**Cnbp, CCHC-type zinc finger nucleic acid binding protein in Rattus norvegicus**

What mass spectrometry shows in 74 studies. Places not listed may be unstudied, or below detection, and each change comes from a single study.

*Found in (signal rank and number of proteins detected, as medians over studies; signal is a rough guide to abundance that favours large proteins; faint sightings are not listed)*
INS-1E cells; #390 of 10000 (1 study)
INS-1 cells; #450 of 5000 (1 study)
thymus; #590 of 3800 (1 study)
cardiac fibroblasts; #610 of 2800 (1 study)
PC12 cells; #710 of 3700 (2 studies, 300 to 1100)
R28 cells; #750 of 4200 (1 study)
testis; #700 of 3000 (4 studies, 430 to 1400)
cortical neurons; #750 of 3300 (2 studies, 630 to 870)
spleen; #670 of 2600 (1 study)
NR8383 cells; #810 of 3600 (2 studies, 720 to 890)
submandibular gland; #1000 of 4700 (1 study)
lung; #1000 of 5100 (3 studies, 1000 to 1200)
muscle; #560 of 1400 (1 study)
bone marrow mesenchymal stromal cells; #1300 of 7300 (1 study)
blood; #560 of 1400 (1 study)
C6 cells; #580 of 1300 (1 study)
cerebrospinal fluid; #530 of 990 (1 study)
primary hepatocytes; #810 of 2200 (1 study)
plantaris muscle; #600 of 1100 (1 study)
right atrium; #1400 of 5700 (1 study)
skeletal muscle; #930 of 2600 (2 studies, 780 to 1100)
atrial cardiomyocytes; #1200 of 4400 (1 study)
cardiomyocytes; #1100 of 3500 (4 studies, 740 to 1800)
kidney; #1200 of 4000 (4 studies, 480 to 1400)
right ventricle; #1400 of 5300 (1 study)
astrocytes; #1200 of 3700 (1 study)
liver; #1200 of 3400 (9 studies, middle half 1100 to 1500)
heart ventricle; #970 of 2100 (1 study)
cerebral cortex; #1300 of 3900 (1 study)
left atrium; #1700 of 5600 (1 study)
heart left ventricle; #1300 of 3300 (3 studies, 680 to 2000)
left ventricle; #1700 of 5400 (1 study)
heart primordium; #2000 of 7200 (1 study)
oligodendrocyte precursor cells; #1400 of 3400 (1 study)
lateral septum; #1500 of 3800 (1 study)
RCS cells; #1400 of 3400 (1 study)
primitive heart tube; #2100 of 7100 (1 study)
NR8383 macrophages; #910 of 1300 (1 study)
brain; #1600 of 3200 (7 studies, 1300 to 2100)
heart; #1900 of 4300 (6 studies, 540 to 2500)
neocortex; #1700 of 3300 (1 study)
visual cortex; #1300 of 1900 (1 study)
spinal cord; #2400 of 6200 (3 studies, 2400 to 4200)
hippocampus; #2200 of 4800 (5 studies, 1300 to 3100)
cardiomyocyte-neuron co-culture; #1600 of 2500 (1 study)
frontal cortex; #2600 of 5800 (2 studies, 1800 to 3400)
neurointermediate lobe of pituitary; #3600 of 7400 (2 studies, 3300 to 3900)
kidney tubules; #3500 of 5900 (1 study)
medial amygdala; #3100 of 4500 (1 study)
glomerulus; #4000 of 6200 (1 study)
cultured neuronal cells; #4200 of 6300 (1 study)

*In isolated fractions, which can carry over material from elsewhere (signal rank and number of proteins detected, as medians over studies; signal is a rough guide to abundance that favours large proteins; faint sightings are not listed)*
INS-1E cells, cytoplasm; #940 of 6800 (1 study)
INS-1E cells, nucleus; #1100 of 9300 (1 study)
liver, microsomes; #1300 of 5400 (1 study)

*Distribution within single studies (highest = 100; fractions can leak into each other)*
testis 100, spleen 100, skeletal muscle 82, liver 52, down to brain 20
testis 100, lung 35, skeletal muscle 33, kidney 31
fractions of INS-1E cells: whole 100, cytoplasm 51, nucleus 41, membranes 4

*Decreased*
membrane-enriched fraction of rat L6 myoblast cell line differentiated into myotubes | 1 day of differentiation vs undifferentiated myoblasts | 1.5x (n=3)
membrane-enriched fraction of rat L6 myoblast cell line differentiated into myotubes | 3 days of differentiation vs undifferentiated myoblasts | 2x (n=3)
membrane-enriched fraction of rat L6 myoblast cell line differentiated into myotubes | 7-day myotubes vs undifferentiated myoblasts | 3.2x (n=3)

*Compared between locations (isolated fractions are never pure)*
femoral bone tissue of rats | defect callus with scaffold vs contralateral bone, diabetic rats, 21 days | 1.9x higher (n=4)
Rattus norvegicus INS-1E cells | cytoplasm vs total lysate | 2.5x lower (n=3)
Rattus norvegicus INS-1E cells | membrane fraction vs total lysate | 30x lower (n=3)
Rattus norvegicus INS-1E cells | nucleus vs total lysate | 2.5x lower (n=3)
Rattus norvegicus | liver vs brain | 2.5x higher (n=8, technical repeats)
Rattus norvegicus | skeletal muscle vs liver, both fresh frozen | 1.8x higher (n=4)
Rattus norvegicus | testis vs liver, both fresh frozen | 2x higher (n=4)
Rattus norvegicus | testis vs kidney | 3.2x higher (n=4)
Rattus norvegicus | testis vs liver | 1.6x higher (n=3)